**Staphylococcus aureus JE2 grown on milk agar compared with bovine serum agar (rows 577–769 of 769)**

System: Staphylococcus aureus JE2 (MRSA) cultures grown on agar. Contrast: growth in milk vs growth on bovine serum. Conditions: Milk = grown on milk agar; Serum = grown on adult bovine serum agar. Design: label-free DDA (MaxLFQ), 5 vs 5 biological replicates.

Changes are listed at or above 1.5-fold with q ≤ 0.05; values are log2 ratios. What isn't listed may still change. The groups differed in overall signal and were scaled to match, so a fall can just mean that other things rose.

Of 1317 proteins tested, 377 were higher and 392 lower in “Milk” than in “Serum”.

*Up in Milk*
Gene name	Protein name	Log2 ratio	Same direction in	q
sun	16S rRNA (cytosine(967)-C(5))-methyltransferase	+0.9	5/5	0.0006
SAUSA300_2001	DNA mismatch repair protein-like protein	+0.9	5/5	0.002
SAUSA300_0508	Excinuclease ABC subunit B	+0.9	5/5	0.002
SAUSA300_0748	Nucleotide-binding protein SAUSA300_0748	+0.9	5/5	0.006
SAUSA300_1464	Dihydrolipoamide acetyltransferase component of pyruvate dehydrogenase complex	+0.9	5/5	0.0001
SAUSA300_1470	Geranyltranstransferase	+0.9	5/5	0.0007
bshC	Putative cysteine ligase BshC	+0.9	5/5	0.001
rplP	Large ribosomal subunit protein uL16	+0.9	5/5	0.0009
lytN	Probable cell wall hydrolase LytN	+0.9	5/5	0.0008
SAUSA300_1023	16S rRNA (Guanine(966)-N(2))-methyltransferase RsmD	+0.9	5/5	9e-05
SAUSA300_1863	YtxH domain-containing protein	+0.9	5/5	0.006
rsmH	Ribosomal RNA small subunit methyltransferase H	+0.9	5/5	0.0003
SAUSA300_2326	Transcription regulatory protein	+0.9	4/5	0.03
SAUSA300_2100	Lytic regulatory protein	+0.9	5/5	0.0006
SAUSA300_0462	Uncharacterized protein	+0.9	5/5	0.02
glmS	Glutamine--fructose-6-phosphate aminotransferase [isomerizing]	+0.9	5/5	1e-05
tag	DNA-3-methyladenine glycosidase	+0.9	5/5	0.003
SAUSA300_0843	FeS cluster biogenesis domain-containing protein	+0.9	5/5	0.007
rsmG	Ribosomal RNA small subunit methyltransferase G	+0.8	5/5	0.003
SAUSA300_1861	UPF0435 protein SAUSA300_1861	+0.8	5/5	0.0003
glpK	Glycerol kinase	+0.8	5/5	2e-05
acsA	Putative long chain fatty acid-CoA ligase VraA	+0.8	5/5	9e-05
SAUSA300_0049	Uncharacterized protein	+0.8	5/5	0.008
SAUSA300_1687	FtsK/SpoIIIE family protein	+0.8	5/5	7e-05
SAUSA300_0372	Putative lipoprotein	+0.8	5/5	0.0002
gcvT	Aminomethyltransferase	+0.8	5/5	7e-05
SAUSA300_1301	Uncharacterized protein	+0.8	5/5	0.005
SAUSA300_1081	Purine nucleoside phosphorylase	+0.8	5/5	0.005
SAUSA300_2112	YbbR-like domain-containing protein	+0.8	5/5	0.001
atpC	ATP synthase epsilon chain	+0.8	5/5	0.001
udk	Uridine kinase	+0.8	5/5	0.004
tagH	Teichoic acids export ATP-binding protein TagH	+0.8	5/5	0.0003
pfkA	ATP-dependent 6-phosphofructokinase	+0.8	5/5	1e-05
purH	Bifunctional purine biosynthesis protein PurH	+0.8	5/5	0.003
SAUSA300_1654	Uncharacterized peptidase SAUSA300_1654	+0.8	5/5	0.0001
guaA	GMP synthase [glutamine-hydrolyzing]	+0.8	5/5	9e-06
mvk	mevalonate kinase	+0.8	4/5	0.006
saeS	Histidine protein kinase SaeS	+0.8	5/5	0.0002
murD	UDP-N-acetylmuramoylalanine--D-glutamate ligase	+0.8	5/5	2e-05
der	GTPase Der	+0.8	5/5	0.0004
SAUSA300_1004	Uncharacterized protein	+0.8	5/5	0.04
nfo	Probable endonuclease 4	+0.8	5/5	0.01
fur	Ferric uptake regulation protein	+0.8	3/3	0.01
SAUSA300_0321	BD-FAE-like domain-containing protein	+0.7	5/5	0.02
aldA2	Aldehyde dehydrogenase	+0.7	5/5	0.0002
recD2	ATP-dependent RecD2 DNA helicase	+0.7	5/5	0.005
SAUSA300_1729	NERD domain-containing protein	+0.7	5/5	0.0004
femA	Aminoacyltransferase FemA	+0.7	5/5	0.001
ffh	Signal recognition particle protein	+0.7	5/5	0.0003
SAUSA300_2065	UDP-N-acetylglucosamine 2-epimerase (non-hydrolyzing)	+0.7	5/5	0.001
obg	GTPase Obg	+0.7	5/5	7e-05
SAUSA300_2404	Glutamate synthase domain-containing protein	+0.7	5/5	0.01
SAUSA300_1793	Calcineurin-like phosphoesterase domain-containing protein	+0.7	5/5	2e-05
SAUSA300_0042	Transcriptional regulator	+0.7	5/5	0.001
parE	DNA topoisomerase 4 subunit B	+0.7	5/5	0.0003
recA	Protein RecA	+0.7	5/5	2e-05
mcsB	Protein-arginine kinase	+0.7	5/5	0.002
SAUSA300_1223	NERD domain-containing protein	+0.7	5/5	0.001
SAUSA300_0406	Putative restriction/modification system specificity protein	+0.7	5/5	0.03
SAUSA300_1565	Putative urea amidolyase	+0.7	5/5	0.01
SAUSA300_0390	Phage protein	+0.7	5/5	0.03
coa	Staphylocoagulase	+0.7	5/5	0.02
SAUSA300_0746	TPR domain protein	+0.7	4/5	0.03
SAUSA300_1524	CBS domain pair protein	+0.7	5/5	0.04
polC	DNA polymerase III PolC-type	+0.6	5/5	0.0004
hisZ	ATP phosphoribosyltransferase regulatory subunit	+0.6	5/5	0.003
gcvPA	Probable glycine dehydrogenase (decarboxylating) subunit 1	+0.6	5/5	0.0004
SAUSA300_0592	Uncharacterized protein	+0.6	5/5	0.01
rimM	Ribosome maturation factor RimM	+0.6	5/5	0.01
dnaA	Chromosomal replication initiator protein DnaA	+0.6	5/5	0.005
qoxB	Probable quinol oxidase subunit 1	+0.6	5/5	0.04
ddh	D-lactate dehydrogenase	+0.6	5/5	0.0004
rplW	Large ribosomal subunit protein uL23	+0.6	5/5	0.001
sdhB	Succinate dehydrogenase iron-sulfur subunit	+0.6	5/5	0.001
sdhA	succinate dehydrogenase	+0.6	5/5	0.0003
SAUSA300_1667	Putative glycerophosphoryl diester phosphodiesterase	+0.6	5/5	0.04
plsX	Phosphate acyltransferase	+0.6	5/5	0.001
gmk	Guanylate kinase	+0.6	5/5	0.01
SAUSA300_2626	DinB-like domain-containing protein	+0.6	5/5	0.02
manA	Mannose-6-phosphate isomerase	+0.6	5/5	0.0004
SAUSA300_2620	UPF0312 protein SAUSA300_2620	+0.6	5/5	0.006
SAUSA300_1303	YozC	+0.6	5/5	0.002
smc	Chromosome partition protein Smc	+0.6	5/5	0.001
fmt	Methionyl-tRNA formyltransferase	+0.6	5/5	0.001

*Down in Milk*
Symbol	Protein name	Log2 ratio	Same direction in	q
trkA	Potassium uptake protein	-1.0	5/5	0.0003
SAUSA300_1491	Proline dipeptidase	-1.0	5/5	3e-06
SAUSA300_1299	TelA-like protein SAUSA300_1299	-1.0	5/5	5e-05
clpP	ATP-dependent Clp protease proteolytic subunit	-0.9	5/5	9e-07
SAUSA300_0014	Cyclic-di-AMP phosphodiesterase	-0.9	5/5	3e-05
groEL	Chaperonin GroEL	-0.9	5/5	9e-06
pepT	Peptidase T	-0.9	5/5	6e-05
scpB	Segregation and condensation protein B	-0.9	5/5	0.0006
hutG	Formimidoylglutamase	-0.9	4/4	0.0002
prfA	Peptide chain release factor 1	-0.9	5/5	0.0002
emp	Extracellular matrix protein-binding protein emp	-0.9	5/5	0.0009
rnr	Ribonuclease R	-0.9	5/5	3e-05
grpE	Protein GrpE	-0.9	5/5	4e-05
SAUSA300_1204	DNA-binding protein	-0.9	5/5	0.002
rpsA	Small ribosomal subunit protein bS1	-0.9	5/5	4e-06
sucD	Succinate--CoA ligase	-0.9	5/5	8e-06
SAUSA300_1548	ComE operon protein 2	-0.9	5/5	0.002
ptpB	Low molecular weight protein-tyrosine-phosphatase PtpB	-0.9	3/3	0.01
folE2	GTP cyclohydrolase FolE2	-0.9	5/5	6e-05
icd	Isocitrate dehydrogenase	-0.9	5/5	2e-05
coaD	Phosphopantetheine adenylyltransferase	-0.9	4/5	0.02
rqcP	RNA-binding S4 domain-containing protein	-0.9	4/5	0.05
ptsI	Phosphoenolpyruvate-protein phosphotransferase	-0.9	5/5	5e-06
aroA	3-phosphoshikimate 1-carboxyvinyltransferase	-0.9	5/5	8e-05
nadE	NH(3)-dependent NAD(+) synthetase	-0.9	5/5	4e-05
infC	Translation initiation factor IF-3	-0.9	5/5	0.0001
SAUSA300_0377	Putative lipoprotein	-0.9	5/5	0.0006
SAUSA300_1203	DNA-binding protein	-0.9	5/5	0.001
SAUSA300_1321	Bacilliredoxin SAUSA300_1321	-0.9	5/5	0.006
pknB	Protein kinase	-0.9	5/5	0.0004
lysS	Lysine--tRNA ligase	-0.9	5/5	0.0001
thrS	Threonine--tRNA ligase	-0.9	5/5	2e-06
cshB	DEAD-box ATP-dependent RNA helicase CshB	-0.9	5/5	0.0002
psuG	Pseudouridine-5-phosphate glycosidase	-0.9	5/5	0.003
SAUSA300_0786	Organic hydroperoxide resistance protein-like	-0.9	5/5	0.0007
SAUSA300_0555	3-hexulose-6-phosphate synthase	-0.8	5/5	4e-05
SAUSA300_1003	Uncharacterized protein	-0.8	5/5	0.02
pdp	Pyrimidine-nucleoside phosphorylase	-0.8	5/5	9e-06
hchA	Protein/nucleic acid deglycase HchA	-0.8	5/5	3e-05
ahpF	Alkyl hydroperoxide reductase subunit F	-0.8	5/5	3e-05
SAUSA300_2484	Hydroxymethylglutaryl-CoA synthase	-0.8	5/5	2e-05
ptsG	PTS system glucose-specific EIICBA component	-0.8	5/5	0.0002
pheT	Phenylalanine--tRNA ligase beta subunit	-0.8	5/5	5e-05
def	Peptide deformylase	-0.8	5/5	0.0001
fabF	3-oxoacyl-[acyl-carrier-protein] synthase 2	-0.8	5/5	0.0002
coaE	Dephospho-CoA kinase	-0.8	5/5	9e-05
SAUSA300_1011	Uncharacterized protein	-0.8	5/5	0.0008
SAUSA300_2319	Ferredoxin--NADP reductase	-0.8	5/5	0.0006
argR	Arginine repressor	-0.8	5/5	0.0002
SAUSA300_2272	Activator of Hsp90 ATPase homologue 1/2-like C-terminal domain-containing protein	-0.8	5/5	0.0001
SAUSA300_2513	NmrA-like domain-containing protein	-0.8	5/5	0.0002
SAUSA300_2517	Amidohydrolase family protein	-0.8	5/5	0.0001
SAUSA300_1804	Glucosamine-6-phosphate isomerase	-0.8	5/5	1e-05
rplK	Large ribosomal subunit protein uL11	-0.8	5/5	0.0006
atpA	ATP synthase subunit alpha	-0.8	5/5	0.0002
SAUSA300_1684	Maebl	-0.8	5/5	4e-05
SAUSA300_0859	NADH-dependent flavin oxidoreductase	-0.8	5/5	0.01
glyQS	Glycine--tRNA ligase	-0.8	5/5	0.0002
mtnN	5'-methylthioadenosine/S-adenosylhomocysteine nucleosidase	-0.8	5/5	0.0006
SAUSA300_1688	Phenylalanyl-tRNA synthetase (Beta subunit)	-0.8	5/5	0.0001
glmU	Bifunctional protein GlmU	-0.8	5/5	0.005
SAUSA300_0289	TIGR01741 family protein	-0.8	5/5	0.002
SAUSA300_0620	ABC transporter ATP-binding protein	-0.8	5/5	3e-05
SAUSA300_1689	UPF0354 protein SAUSA300_1689	-0.7	5/5	0.002
SAUSA300_1225	Aspartokinase	-0.7	5/5	0.007
rocD	Ornithine aminotransferase	-0.7	5/5	0.0003
glk	Glucokinase	-0.7	5/5	9e-05
ftsH	ATP-dependent zinc metalloprotease FtsH	-0.7	5/5	5e-05
hisD	Histidinol dehydrogenase	-0.7	5/5	0.0007
SAUSA300_1197	Glutathione peroxidase	-0.7	5/5	0.0006
hisS	Histidine--tRNA ligase	-0.7	5/5	0.0002
SAUSA300_1573	Putative pre-16S rRNA nuclease	-0.7	5/5	0.01
atpD	ATP synthase subunit beta	-0.7	5/5	8e-05
SAUSA300_0725	Bacillithiol system redox-active protein YtxJ	-0.7	5/5	0.009
asd	Aspartate-semialdehyde dehydrogenase	-0.7	5/5	0.003
SAUSA300_1671	HAD family hydrolase	-0.7	5/5	0.001
prsA	Foldase protein PrsA	-0.7	5/5	0.0002
lipM	Octanoyltransferase LipM	-0.7	5/5	0.0008
copA	Copper-exporting P-type ATPase	-0.7	5/5	0.01
SAUSA300_0553	DUF1806 family protein	-0.7	4/5	0.04
rplQ	Large ribosomal subunit protein bL17	-0.7	5/5	0.0001
SAUSA300_2527	Uncharacterized protein	-0.7	5/5	0.04
rplX	Large ribosomal subunit protein uL24	-0.7	5/5	0.005
ilvA	L-threonine dehydratase biosynthetic IlvA	-0.7	5/5	0.01
SAUSA300_0816	UPF0337 protein SAUSA300_0816	-0.7	5/5	0.008
SAUSA300_1463	Bacilliredoxin SAUSA300_1463	-0.7	5/5	0.02
rny	Ribonuclease Y	-0.7	5/5	4e-05
SAUSA300_0798	Lipoprotein	-0.7	4/5	0.01
SAUSA300_2473	Alpha/beta hydrolase fold-3 domain-containing protein	-0.7	5/5	0.0001
mnhA1	Na(+)/H(+) antiporter subunit A1	-0.7	2/2	0.04
fabG	3-oxoacyl-[acyl-carrier-protein] reductase	-0.6	5/5	0.0002
thyA	Thymidylate synthase	-0.6	5/5	0.002
SAUSA300_2159	Aldo/keto reductase family protein	-0.6	5/5	0.004
rplY	Large ribosomal subunit protein bL25	-0.6	5/5	4e-05
rpoA	DNA-directed RNA polymerase subunit alpha	-0.6	5/5	0.0002
SAUSA300_1478	Putative lipoprotein	-0.6	5/5	0.01
sbcC	Nuclease SbcCD subunit C	-0.6	5/5	0.005
SAUSA300_2295	Uncharacterized protein	-0.6	5/5	0.006
SAUSA300_2446	RelA/SpoT domain-containing protein	-0.6	5/5	0.03
moaB	Molybdenum cofactor biosynthesis protein B	-0.6	5/5	0.0008
ssb	Single-stranded DNA-binding protein	-0.6	5/5	0.0007
SAUSA300_2378	Uncharacterized protein	-0.6	5/5	0.006
SAUSA300_2580	Isochorismatase family protein	-0.6	5/5	0.005
SAUSA300_1050	dITP/XTP pyrophosphatase	-0.6	5/5	0.0003
SAUSA300_1020	Glycerophosphoryl diester phosphodiesterase family protein	-0.6	5/5	0.01
nusB	Transcription antitermination protein NusB	-0.6	4/4	0.03
hpf	Ribosome hibernation promotion factor	-0.6	5/5	0.001
spoVG	Putative septation protein SpoVG	-0.6	5/5	0.006
deoC	Deoxyribose-phosphate aldolase	-0.6	5/5	0.0006